**Golden Syrian hamster plasma HDL proteins after adenoviral human CETP expression versus a control virus**

Chow-fed golden Syrian hamsters were injected with an adenovirus expressing human cholesteryl ester transfer protein (CETP) or with a control adenovirus carrying no transgene. Six days later, HDL was isolated from plasma as the 1.063–1.21 g/ml ultracentrifugal density fraction. CETP moves cholesteryl ester and triglyceride between lipoproteins, and the human and hamster forms differ in which of these lipids they prefer to transfer. Adding human CETP on top of the hamster's own enzyme is therefore expected to remodel HDL.

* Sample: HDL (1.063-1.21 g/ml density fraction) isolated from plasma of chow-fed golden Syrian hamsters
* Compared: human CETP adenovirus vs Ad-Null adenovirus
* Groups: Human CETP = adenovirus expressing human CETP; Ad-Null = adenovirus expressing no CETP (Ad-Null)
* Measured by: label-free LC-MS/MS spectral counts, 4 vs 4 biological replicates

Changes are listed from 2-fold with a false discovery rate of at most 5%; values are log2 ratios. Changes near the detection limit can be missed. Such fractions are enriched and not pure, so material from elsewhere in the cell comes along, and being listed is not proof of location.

Of 148 proteins tested, 4 were higher and 6 lower in “Human CETP” than in “Ad-Null”.

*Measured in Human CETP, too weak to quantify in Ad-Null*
* Fgb (fibrinogen beta chain) — 4/4 replicates
* Serpinc1 (antithrombin-III) — 4/4 replicates
* Plg (Plasminogen) — 4/4 replicates
* Hpx (Hemopexin) — 4/4 replicates

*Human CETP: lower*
* Serpina6 (corticosteroid-binding globulin precursor) — -3.0, 4/4 agree
* Apob (apolipoprotein B-100) — -1.6, 4/4 agree
* Apoe (apolipoprotein E) — -1.5, 4/4 agree
* Apoa4 (apolipoprotein A-IV) — -1.4, 4/4 agree
* Apoc3 (apolipoprotein C-III) — -1.3, 4/4 agree
* Apoc2 (apolipoprotein C-II isoform X2) — -1.2, 4/4 agree

Several apolipoproteins that ride on larger or apoE-rich particles are lower in HDL from animals given human CETP: apoB-100, apoE, apoA-IV, apoC-III and apoC-II. This fits a shift in how much cholesteryl ester and triglyceride move between lipoprotein classes. Fibrinogen beta chain, antithrombin-III, plasminogen and hemopexin were detected in HDL from animals given human CETP but not from those given the control virus. These may be plasma proteins carried into the density fraction rather than true HDL components.